**PF3D7_0903900, 60S ribosomal protein L32 in Plasmodium falciparum**

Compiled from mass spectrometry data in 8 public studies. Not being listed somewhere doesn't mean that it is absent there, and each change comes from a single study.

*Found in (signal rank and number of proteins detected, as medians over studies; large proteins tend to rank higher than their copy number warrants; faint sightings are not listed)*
• asexual blood stage (Plasmodium falciparum with Homo sapiens) [rank 320 of 5900 (1 study)]
• cultured cells [rank 290 of 3800 (2 studies, 150 to 420)]
• gametocytes [rank 340 of 4300 (1 study)]
• stage V gametocytes [rank 250 of 2300 (1 study)]
• cultured cells (Plasmodium falciparum with Homo sapiens) [rank 480 of 2500 (1 study)]

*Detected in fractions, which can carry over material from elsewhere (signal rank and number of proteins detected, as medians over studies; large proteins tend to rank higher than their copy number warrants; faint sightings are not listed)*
• gametocytes, 25-35% sucrose fraction [rank 490 of 1600 (1 study)]

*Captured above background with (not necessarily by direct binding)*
• PfAP2-P-3HA pull-down vs control pull-down [anti-HA immunoprecipitates from Plasmodium falciparum DiCre clone II3 parasites in human erythrocytes at 16 h post-invasion]: 2.7-fold (n=3)
• GEXP15-HA-GFP IP vs parental strain IP [anti-GFP immunoprecipitates from soluble extracts of Plasmodium falciparum 3D7 late trophozoites and schizonts]: 3.8-fold (n=3)